# Staphylococcus aureus sufT (Fe-S protein maturation auxiliary factor SufT) [A0A0H2XI17]

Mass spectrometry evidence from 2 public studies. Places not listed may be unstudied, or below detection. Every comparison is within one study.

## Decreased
- Staphylococcus aureus USA300 Lac (JE2) cells; 6 µM L15 (5 h) vs DMSO: 2.4-fold (n=4)
- Staphylococcus aureus JE2 (MRSA) cultures grown on agar; growth on bovine serum vs growth on BHI: 2.4-fold (n=5)
- Staphylococcus aureus JE2 (MRSA) cultures grown on agar; growth in milk vs growth on BHI: 10-fold (n=5)
- Staphylococcus aureus JE2 (MRSA) cultures grown on agar; growth in milk vs growth on bovine serum: 3.8-fold (n=5)